## Dnttip1, Deoxynucleotidyltransferase terminal-interacting protein 1 in Mus musculus

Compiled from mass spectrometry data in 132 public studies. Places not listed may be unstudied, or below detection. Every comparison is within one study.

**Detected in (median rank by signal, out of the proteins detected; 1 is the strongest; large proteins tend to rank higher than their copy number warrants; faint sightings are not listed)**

* Th17 cells	#1700 of 6000 (1 study)
* large intestine	#1900 of 7300 (1 study)
* intestinal crypts	#1600 of 4100 (1 study)
* induced regulatory T cells	#1600 of 3800 (1 study)
* round spermatids	#2100 of 6100 (2 studies, 1900 to 2200)
* B cells	#2100 of 6000 (3 studies, 1700 to 2800)
* Hepa 1-6 cells	#2700 of 7800 (1 study)
* B16-F10 cells	#2700 of 7400 (1 study)
* gonadal adipose tissue	#2500 of 6400 (1 study)
* hepatoma cells	#3100 of 8600 (1 study)
* glomerulus	#2900 of 7400 (2 studies, 1600 to 4200)
* naive CD4+ T cells	#2200 of 4200 (2 studies, 1900 to 2500)
* bone marrow	#3000 of 7600 (2 studies, 1600 to 4300)
* colon epithelium (Mus musculus with Citrobacter rodentium)	#2900 of 6300 (1 study)
* Neuro-2a cells	#3100 of 6900 (3 studies, 2200 to 4600)
* spleen	#3300 of 7800 (6 studies, 1700 to 5100)
* skeletal muscle	#3300 of 7500 (2 studies, 2200 to 4500)
* T cells	#3000 of 6100 (3 studies, 2300 to 4900)
* heart	#3000 of 6000 (2 studies, 2900 to 3100)
* astrocytes	#3200 of 6800 (2 studies, 2400 to 4100)
* pluripotent stem cells	#3400 of 7000 (1 study)
* J774A.1 cells	#3100 of 5900 (1 study)
* spleen B cells	#3100 of 5900 (2 studies, 2700 to 3500)
* spermatocytes	#3400 of 7000 (1 study)
* blood myeloid cells	#3200 of 6000 (1 study)
* blood basophils	#2500 of 3700 (1 study)
* activated CD4+ T cells	#2800 of 4600 (2 studies)
* subcutaneous white adipose tissue	#3500 of 7100 (2 studies, 2500 to 4600)
* bone marrow inflammatory monocytes	#3400 of 6700 (1 study)
* γδT17 cells	#3300 of 6100 (1 study)
* lung	#3900 of 8200 (6 studies, 2400 to 6500)
* ML-1 cells	#3600 of 7000 (1 study)
* CD8+ T cells	#3600 of 6900 (9 studies, middle half 3100 to 3600)
* naive CD8+ T cells	#3000 of 4700 (2 studies, 2400 to 3600)
* activated B cells	#3800 of 7800 (2 studies, 3300 to 4300)
* embryonic stem cells	#3600 of 6800 (9 studies, middle half 3200 to 4100)
* BMA3.1A7 cells	#3200 of 5500 (1 study)
* retinal progenitor cells	#3000 of 4700 (1 study)
* MutuDC cells	#3500 of 6400 (1 study)
* mast cells	#3700 of 6600 (1 study)
* microglia	#3800 of 7000 (3 studies, 2800 to 5300)
* NIH-3T3 cells	#3700 of 6800 (3 studies, 3200 to 4400)
* RAW264.7 cells	#3600 of 6200 (1 study)
* femur	#3700 of 6200 (1 study)
* colon epithelial cells	#4000 of 7300 (2 studies, 3800 to 4200)
* muscle stem cells	#4000 of 6900 (1 study)
* colon	#4500 of 8700 (2 studies, 4500 to 4600)
* LLC cells	#3600 of 5500 (1 study)
* CGR8 cells	#3800 of 6000 (1 study)
* E0771 cells	#3800 of 6000 (1 study)
* IMG microglial cells	#4300 of 7700 (2 studies, 3900 to 4700)
* CD4+ T cells	#4100 of 7100 (5 studies, 3600 to 5100)
* cytotoxic T cells	#4000 of 6600 (1 study)
* embryonic fibroblasts	#4200 of 7100 (6 studies, 2700 to 6100)
* BV-2 cells	#4200 of 7100 (2 studies, 3400 to 4900)
* paw skin	#4200 of 6900 (2 studies, 4100 to 4200)
* forearm bone	#4000 of 6400 (1 study)
* bone marrow-derived macrophages	#4500 of 7800 (3 studies, 3600 to 5300)
* pelvis	#4000 of 6100 (1 study)
* Th2 cells	#4400 of 7200 (1 study)
* kidney glomerulus	#4800 of 8800 (1 study)
* posterior presomitic mesoderm	#4600 of 7800 (1 study)
* spermatogonia	#4500 of 7300 (1 study)
* thymus	#4700 of 7900 (2 studies, 3900 to 5500)
* peritoneal macrophages	#4400 of 6800 (1 study)
* testis	#4900 of 8500 (4 studies, 3700 to 5700)
* anterior presomitic mesoderm	#4900 of 7800 (1 study)
* thoracic aorta	#5000 of 7900 (1 study)
* somites	#5000 of 7800 (1 study)
* blood progenitor cells	#5200 of 8300 (1 study)
* forebrain	#5000 of 7600 (1 study)
* subcutaneous adipose tissue	#5400 of 8700 (1 study)
* glomeruli	#5800 of 9700 (1 study)
* visceral adipose tissue	#5500 of 8700 (1 study)
* MIN6 cells	#5600 of 8300 (1 study)
* ovary	#5500 of 7900 (1 study)
* striatum	#6100 of 8800 (1 study)

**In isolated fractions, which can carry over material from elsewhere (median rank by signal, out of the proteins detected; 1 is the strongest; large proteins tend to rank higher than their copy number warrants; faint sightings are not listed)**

* pluripotent stem cells, chromatin	#1300 of 5600 (1 study)
* embryonic stem cells, chromatin	#2000 of 7900 (1 study)

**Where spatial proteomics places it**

* nuclear chromatin	E14TG2a cells
* chromatin	E14TG2a cells

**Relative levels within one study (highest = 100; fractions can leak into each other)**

* microglia 100, BV-2 cells 48, cultured microglia 9
* bone marrow 100, large intestine 94, gonadal adipose tissue 91, brain 89, down to subcutaneous white adipose tissue 77
* fractions of neural stem cells: nucleus 100, whole 50, cytosol 35

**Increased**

* wild-type C. rodentium-attached cells (6 dpi) vs uninfected [EpCAM+ colonic epithelial cells sorted from distal colon of C57BL/6 mice]: 1.5x (n=3)
* CRM12 C. rodentium-attached cells (6 dpi) vs uninfected [EpCAM+ colonic epithelial cells sorted from distal colon of C57BL/6 mice]: 1.4x (n=3)
* 72 h of epiblast-like cell induction vs untreated [mouse embryonic stem cells (E14TG2a) differentiated towards epiblast-like cells]: 1.6x (n=4)
* with gut microbiota vs germ-free, both fed borage oil diet [liver of mice]: 2.7x (n=5)
* dietary restriction vs ad libitum feeding [small intestinal crypts of young mice]: 2.7x (n=4)
* zygotene vs leptotene spermatocytes [sorted male germ cells from mouse testis]: 2x (n=3)

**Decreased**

* LPS + IL-4 stimulation vs naive [primary B cells from mouse lymph nodes, activated in culture]: 2.4x (n=3)
* activated vs naive [primary B cells from mouse lymph nodes]: 1.9x (n=3)
* TLR9 ligand added vs none, in wild-type B cells stimulated with anti-IgM and anti-CD40 [splenic CD23+ B cells from mice, purified and stimulated in vitro]: 1.4x (n=4)
* TLR9 ligand added vs none, in Rock1 knockout B cells stimulated with anti-IgM and anti-CD40 [splenic CD23+ B cells from mice, purified and stimulated in vitro]: 1.4x (n=4)
* anti-CD40 (40 h) vs naive [B cells purified from lymph nodes of adult C57BL/6 mice]: 1.8x (n=3)
* anti-CD40 + IL-4 (40 h) vs naive [B cells purified from lymph nodes of adult C57BL/6 mice]: 2x (n=3)
* anti-IgM (40 h) vs naive [B cells purified from lymph nodes of adult C57BL/6 mice]: 2.9x (n=3)
* anti-IgM + anti-CD40 (40 h) vs naive [B cells purified from lymph nodes of adult C57BL/6 mice]: 3.1x (n=3); this study has 2 more such comparisons
* Ant2 knockout vs wild type [CD8 T cells from spleen of mice]: quantified only in Wild type (n=5)
* CD3/CD28 stimulation for 48 h vs not stimulated, Foxk1 knockout [CD8+ T cells from wild-type mice]: 2.2x (n=4)
* 48 h vs 0 h [mouse embryonic stem cell-derived gastruloids]: 1.7x (n=3)
* Nedd4-2 conditional knockout vs control, both on vehicle food [lungs of adult mice with doxycycline-inducible Nedd4-2 deletion in lung epithelial cells and littermate controls]: 1.5x (n=8)
* cold (5 °C) vs thermoneutral (30 °C), 3 weeks [subcutaneous white adipose tissue of male C57BL/6J mice]: 1.8x (n=5)
* NHWD870 (4 mg/kg, 3 weeks) vs untreated [testis of six-week-old male C57 mice]: 1.5x (n=3)
* HDAC1 knockout vs wild type, under classical Th2 polarisation [in vitro polarised CD4+ T cells from spleen and lymph nodes of mice]: 1.7x (n=4)

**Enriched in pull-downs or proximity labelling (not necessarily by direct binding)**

* HDAC1-FLAG pull-down vs control pull-down [anti-FLAG pull-downs from mouse embryonic fibroblasts]: quantified only in HDAC1-FLAG (n=4)
* flow-sorted mitotic chromosomes vs mitotic lysate pellet [mitotic lysate pellet of metaphase-arrested mouse E14Tg2a embryonic stem cells]: 7.7x (n=3)
* biotin-labelled p300 proximity pull-down vs no-biotin control [streptavidin pull-downs from mouse embryonic stem cells expressing a p300 proximity-labelling fusion]: quantified only in Plus biotin (n=6)
* KLF5 antibody pull-down vs IgG control [anti-KLF5 and control IgG immunoprecipitations from mouse E14 embryonic stem cells]: quantified only in ESC KLF5 (n=3)
* anti-PER2 immunoprecipitation vs IgG control, wild-type extract [immunoprecipitates from liver nuclear extracts of mice]: quantified only in PER2 IP wild-type (n=2)
* Biotin-pd7SK pull-down vs scrambled Biotin-scr control [streptavidin pull-downs with biotinylated RNA oligonucleotides from lysate of mouse NSC-34 cells]: 5.9x (n=3)
* KLF5 antibody pull-down vs IgG control [anti-KLF5 and control IgG immunoprecipitations from mouse trophoblast stem cells]: quantified only in TSC KLF5 (n=3)

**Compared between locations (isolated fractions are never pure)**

* nucleus vs whole cell input [mouse neural stem cells]: 2x higher (n=4)
* nucleus vs cytosol [mouse neural stem cells]: 2.8x higher (n=4)
* pDC vs cDC2 [Mus musculus]: 1.8x lower (n=4)

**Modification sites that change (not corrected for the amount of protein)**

* S160 phosphorylation (Q99LB0): chronic insulin vs untreated, both insulin-stimulated [mouse 3T3-L1 adipocytes differentiated in culture]: 1.7x higher (n=4)
* S160 phosphorylation (Q99LB0): 1-NM-PP1 vs DMSO pretreatment, both with 4OHT induction [Erk1-knockout, Erk2-null mouse embryonic stem cells expressing analogue-sensitive Erk2 Q103A and inducible cRAF-ErT2]: 1.4x higher (n=3)
* S160 phosphorylation (Q99LB0): pilocarpine-induced status epilepticus vs mock treatment, both 24 h after, diazepam given to both [hippocampus of adult male C57BL/6N mice]: 1.3x lower (n=4)